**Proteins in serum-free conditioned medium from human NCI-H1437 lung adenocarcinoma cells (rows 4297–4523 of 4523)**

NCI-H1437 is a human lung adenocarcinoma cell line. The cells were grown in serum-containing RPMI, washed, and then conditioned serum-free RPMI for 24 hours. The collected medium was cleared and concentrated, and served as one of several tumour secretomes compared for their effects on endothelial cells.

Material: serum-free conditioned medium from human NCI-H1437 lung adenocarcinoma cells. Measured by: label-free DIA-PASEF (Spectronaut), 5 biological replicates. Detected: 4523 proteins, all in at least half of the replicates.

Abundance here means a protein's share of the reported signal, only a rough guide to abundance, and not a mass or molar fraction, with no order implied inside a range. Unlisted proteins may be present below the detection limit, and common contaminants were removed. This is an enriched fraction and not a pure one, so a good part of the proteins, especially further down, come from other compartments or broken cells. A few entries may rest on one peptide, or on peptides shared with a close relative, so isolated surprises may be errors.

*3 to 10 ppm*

| Gene | Protein name |
| --- | --- |
| AGPS | Alkyldihydroxyacetonephosphate synthase, peroxisomal |
| ANAPC2 | Anaphase-promoting complex subunit 2 |
| ANKS1A | Ankyrin repeat and SAM domain-containing protein 1A |
| APTX | Aprataxin |
| ARID2 | AT-rich interactive domain-containing protein 2 |
| ASCC3 | Activating signal cointegrator 1 complex subunit 3 |
| ATF7 | Cyclic AMP-dependent transcription factor ATF-7 |
| ATRX | Transcriptional regulator ATRX |
| B3GNT9 | UDP-GlcNAc:betaGal beta-1,3-N-acetylglucosaminyltransferase 9 |
| BACC1 | BPTF-associated chromatin complex component 1 |
| BCKDK | Branched-chain alpha-ketoacid dehydrogenase kinase |
| BCL9 | B-cell CLL/lymphoma 9 protein |
| BTN2A1/BTN2A2 | Butyrophilin subfamily 2 member A1 |
| C19orf25 | UPF0449 protein C19orf25 |
| C1orf50 | Uncharacterized protein C1orf50 |
| C8orf33 | UPF0488 protein C8orf33 |
| C8orf82 | UPF0598 protein C8orf82 |
| CAAP1 | Caspase activity and apoptosis inhibitor 1 |
| CACUL1 | CDK2-associated and cullin domain-containing protein 1 |
| CADM1 | Cell adhesion molecule 1 |
| CALCOCO2 | Calcium-binding and coiled-coil domain-containing protein 2 |
| CAV2 | Caveolin-2 |
| CAVIN2 | Caveolae-associated protein 2 |
| CCNT1 | Cyclin-T1 |
| CD82 | CD82 antigen |
| CDC42BPA | Serine/threonine-protein kinase MRCK alpha |
| CERT1 | Ceramide transfer protein |
| CHAF1A | Chromatin assembly factor 1 subunit A |
| CHD8 | Chromodomain-helicase-DNA-binding protein 8 |
| CHST12 | Carbohydrate sulfotransferase 12 |
| CKAP2L | Cytoskeleton-associated protein 2-like |
| CNNM4 | Metal transporter CNNM4 |
| COIL | Coilin |
| COMMD9 | COMM domain-containing protein 9 |
| CRISPLD1 | Cysteine-rich secretory protein LCCL domain-containing 1 |
| CTU2 | Cytoplasmic tRNA 2-thiolation protein 2 |
| DCAF13 | DDB1- and CUL4-associated factor 13 |
| DHX38 | Pre-mRNA-splicing factor ATP-dependent RNA helicase PRP16 |
| DNTTIP2 | Deoxynucleotidyltransferase terminal-interacting protein 2 |
| DOHH | Deoxyhypusine hydroxylase |
| DSN1 | Kinetochore-associated protein DSN1 homolog |
| DST | Dystonin |
| FARP1 | FERM, ARHGEF and pleckstrin domain-containing protein 1 |
| FREM2 | FRAS1-related extracellular matrix protein 2 |
| GNAI1 | Guanine nucleotide-binding protein G(i) subunit alpha-1 |
| GPN2 | GPN-loop GTPase 2 |
| GPR180 | Integral membrane protein GPR180 |
| HARS2 | Histidine--tRNA ligase, mitochondrial |
| HDAC4 | Histone deacetylase 4 |
| HMG20A | High mobility group protein 20A |
| IFI16 | Gamma-interferon-inducible protein 16 |
| IFT20 | Intraflagellar transport protein 20 homolog |
| IMUP | Immortalization up-regulated protein |
| INTS14 | Integrator complex subunit 14 |
| INTS9 | Integrator complex subunit 9 |
| ITFG2 | KICSTOR complex protein ITFG2 |
| ITPR1 | Inositol 1,4,5-trisphosphate-gated calcium channel ITPR1 |
| JAG2 | Protein jagged-2 |
| KCTD12 | BTB/POZ domain-containing protein KCTD12 |
| KIF13B | Kinesin-like protein KIF13B |
| KIFC1 | Kinesin-like protein KIFC1 |
| LTBR | Tumor necrosis factor receptor superfamily member 3 |
| MARK3 | MAP/microtubule affinity-regulating kinase 3 |
| METTL2A | tRNA N(3)-cytidine methyltransferase METTL2A |
| MON1B | Vacuolar fusion protein MON1 homolog B |
| MRPS27 | Small ribosomal subunit protein mS27 |
| MTAP | S-methyl-5'-thioadenosine phosphorylase |
| MTMR6 | Phosphatidylinositol-3,5-bisphosphate 3-phosphatase MTMR6 |
| NAF1 | H/ACA ribonucleoprotein complex non-core subunit NAF1 |
| NCOR1 | Nuclear receptor corepressor 1 |
| NGDN | Neuroguidin |
| NHEJ1 | Non-homologous end-joining factor 1 |
| NHS | Actin remodeling regulator NHS |
| NLGN2 | Neuroligin-2 |
| NR3C1 | Glucocorticoid receptor |
| NSA2 | Ribosome biogenesis protein NSA2 homolog |
| NUDT18 | 8-oxo-dGDP phosphatase NUDT18 |
| NUP153 | Nuclear pore complex protein Nup153 |
| NXF1 | Nuclear RNA export factor 1 |
| OSBPL11 | Oxysterol-binding protein-related protein 11 |
| OSBPL3 | Oxysterol-binding protein-related protein 3 |
| OXSM | 3-oxoacyl-[acyl-carrier-protein] synthase, mitochondrial |
| P2RY12 | P2Y purinoceptor 12 |
| PDPK1/PDPK2P | 3-phosphoinositide-dependent protein kinase 1 |
| PDRG1 | p53 and DNA damage-regulated protein 1 |
| PIK3R4 | Phosphoinositide 3-kinase regulatory subunit 4 |
| POLG2 | DNA polymerase subunit gamma-2 |
| PPAN | Suppressor of SWI4 1 homolog |
| PPP1R13L | RelA-associated inhibitor |
| PPP1R14C | Protein phosphatase 1 regulatory subunit 14C |
| PPP1R18 | Phostensin |
| PRPF6 | Pre-mRNA-processing factor 6 |
| PRRC2B | Protein PRRC2B |
| RAPGEF6 | Rap guanine nucleotide exchange factor 6 |
| RAVER1 | Ribonucleoprotein PTB-binding 1 |
| RBPJ | Recombining binding protein suppressor of hairless |
| RECK | Reversion-inducing cysteine-rich protein with Kazal motifs |
| RFC3 | Replication factor C subunit 3 |
| RING1 | E3 ubiquitin-protein ligase RING1 |
| RPRD2 | Regulation of nuclear pre-mRNA domain-containing protein 2 |
| RPTOR | Regulatory-associated protein of mTOR |
| SCAF1 | Splicing factor, arginine/serine-rich 19 |
| SCRN3 | Secernin-3 |
| SEC14L4 | SEC14-like protein 4 |
| SEC63 | Translocation protein SEC63 homolog |
| SLC9A1 | Sodium/hydrogen exchanger 1 |
| SMG1 | Serine/threonine-protein kinase SMG1 |
| SMTN | Smoothelin |
| SNX17 | Sorting nexin-17 |
| SP1 | Transcription factor Sp1 |
| SPANXB1 | Sperm protein associated with the nucleus on the X chromosome B1 |
| SPECC1 | Cytospin-B |
| TAF5 | Transcription initiation factor TFIID subunit 5 |
| TAF8 | Transcription initiation factor TFIID subunit 8 |
| TCP11L1 | T-complex protein 11-like protein 1 |
| TEX10 | Testis-expressed protein 10 |
| TNRC6B | Trinucleotide repeat-containing gene 6B protein |
| TPPP3 | Tubulin polymerization-promoting protein family member 3 |
| TPST2 | Protein-tyrosine sulfotransferase 2 |
| TRIM24 | Transcription intermediary factor 1-alpha |
| TRMT1L | tRNA (guanine(27)-N(2))-dimethyltransferase |
| TSC2 | Tuberin |
| TTK | Dual specificity protein kinase TTK |
| TYMS | Thymidylate synthase |
| UBQLN2 | Ubiquilin-2 |
| UNC93B1 | Protein unc-93 homolog B1 |
| USP11 | Ubiquitin carboxyl-terminal hydrolase 11 |
| UTP18 | U3 small nucleolar RNA-associated protein 18 homolog |
| UTP25 | U3 small nucleolar RNA-associated protein 25 homolog |
| VGF | Neurosecretory protein VGF |
| VPS13C | Intermembrane lipid transfer protein VPS13C |
| WASH3P/WASH2P | Putative WAS protein family homolog 3 |
| WASHC3 | WASH complex subunit 3 |
| WASHC4 | WASH complex subunit 4 |
| ZC3H8 | Zinc finger CCCH domain-containing protein 8 |
| ZC3HAV1L | Zinc finger CCCH-type antiviral protein 1-like |
| ZFAND5 | AN1-type zinc finger protein 5 |
| ZNF45 | Zinc finger protein 45 |
| ZNF622 | Cytoplasmic 60S subunit biogenesis factor ZNF622 |
| ZNHIT6 | Box C/D snoRNA protein 1 |
| ZRANB2 | Zinc finger Ran-binding domain-containing protein 2 |

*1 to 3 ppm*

| Gene | Name |
| --- | --- |
| ABITRAM | Protein Abitram |
| ARHGEF10 | Rho guanine nucleotide exchange factor 10 |
| ARK2N | Protein ARK2N |
| ATF2 | Cyclic AMP-dependent transcription factor ATF-2 |
| BCL7B | B-cell CLL/lymphoma 7 protein family member B |
| BMP6 | Bone morphogenetic protein 6 |
| C1orf174 | UPF0688 protein C1orf174 |
| CASC3 | Protein CASC3 |
| CAVIN3 | Caveolae-associated protein 3 |
| CCDC134 | Coiled-coil domain-containing protein 134 |
| CELF1 | CUGBP Elav-like family member 1 |
| CEP41 | Centrosomal protein of 41 kDa |
| CKAP2 | Cytoskeleton-associated protein 2 |
| CLPTM1 | Putative lipid scramblase CLPTM1 |
| CNOT4 | CCR4-NOT transcription complex subunit 4 |
| COBL | Protein cordon-bleu |
| DCAF8 | DDB1- and CUL4-associated factor 8 |
| DDX24 | ATP-dependent RNA helicase DDX24 |
| DNLZ | DNL-type zinc finger protein |
| DNMT3A | DNA (cytosine-5)-methyltransferase 3A |
| DPH3 | Diphthamide biosynthesis protein 3 |
| ELF1 | ETS-related transcription factor Elf-1 |
| ENTPD5 | Nucleoside diphosphate phosphatase ENTPD5 |
| EP300 | Histone acetyltransferase p300 |
| EVA1B | Protein eva-1 homolog B |
| FAM167A | Protein FAM167A |
| FAM169A | Soluble lamin-associated protein of 75 kDa |
| FBXO6 | F-box only protein 6 |
| GIMAP7 | GTPase IMAP family member 7 |
| GTF3C1 | General transcription factor 3C polypeptide 1 |
| GTSE1 | G2 and S phase-expressed protein 1 |
| H2AX | Histone H2AX |
| HAX1 | HCLS1-associated protein X-1 |
| HELLS | Lymphoid-specific helicase |
| ITPRID2 | Protein ITPRID2 |
| KIF20A | Kinesin-like protein KIF20A |
| KLC4 | Kinesin light chain 4 |
| LEPROT | Leptin receptor gene-related protein |
| LTV1 | Protein LTV1 homolog |
| MAP1A | Microtubule-associated protein 1A |
| MAPT | Microtubule-associated protein tau |
| MED9 | Mediator of RNA polymerase II transcription subunit 9 |
| MEN1 | Menin |
| MID1IP1 | Mid1-interacting protein 1 |
| MLF2 | Myeloid leukemia factor 2 |
| NAV2 | Neuron navigator 2 |
| NDUFA2 | NADH dehydrogenase [ubiquinone] 1 alpha subcomplex subunit 2 |
| NDUFA5 | NADH dehydrogenase [ubiquinone] 1 alpha subcomplex subunit 5 |
| NIPBL | Nipped-B-like protein |
| PANK2 | Pantothenate kinase 2, mitochondrial |
| PDE4DIP | Myomegalin |
| PDHX | Pyruvate dehydrogenase protein X component, mitochondrial |
| PKP4 | Plakophilin-4 |
| PLEKHA6 | Pleckstrin homology domain-containing family A member 6 |
| RAB31 | Ras-related protein Rab-31 |
| RAD1 | Cell cycle checkpoint protein RAD1 |
| RALGAPB | Ral GTPase-activating protein subunit beta |
| RFC1 | Replication factor C subunit 1 |
| RFX1 | MHC class II regulatory factor RFX1 |
| RYBP | RING1 and YY1-binding protein |
| SCOC | Short coiled-coil protein |
| SNAP25 | Synaptosomal-associated protein 25 |
| SP3 | Transcription factor Sp3 |
| SURF2 | Surfeit locus protein 2 |
| SUSD2 | Sushi domain-containing protein 2 |
| TCEAL3 | Transcription elongation factor A protein-like 3 |
| TGFBR3 | Transforming growth factor beta receptor type 3 |
| TIA1 | Cytotoxic granule associated RNA binding protein TIA1 |
| TIMM50 | Mitochondrial import inner membrane translocase subunit TIM50 |
| TRIP12 | E3 ubiquitin-protein ligase TRIP12 |
| TTYH3 | Protein tweety homolog 3 |
| UBR2 | E3 ubiquitin-protein ligase UBR2 |
| UPF2 | Regulator of nonsense transcripts 2 |
| UXT | Protein UXT |
| WASH6P | WAS protein family homolog 6 |
| WASHC2C | WASH complex subunit 2C |
| WWTR1 | WW domain-containing transcription regulator protein 1 |
| ZNF687 | Zinc finger protein 687 |

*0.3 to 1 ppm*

| Symbol | Name |
| --- | --- |
| CAMLG | Guided entry of tail-anchored proteins factor CAMLG |
| MAEA | E3 ubiquitin-protein transferase MAEA |
| PAXBP1 | PAX3- and PAX7-binding protein 1 |
| PBX1 | Pre-B-cell leukemia transcription factor 1 |
| PLCD3 | 1-phosphatidylinositol 4,5-bisphosphate phosphodiesterase delta-3 |
| RNF115 | E3 ubiquitin-protein ligase RNF115 |
| SRP19 | Signal recognition particle 19 kDa protein |
| ZNF330 | Zinc finger protein 330 |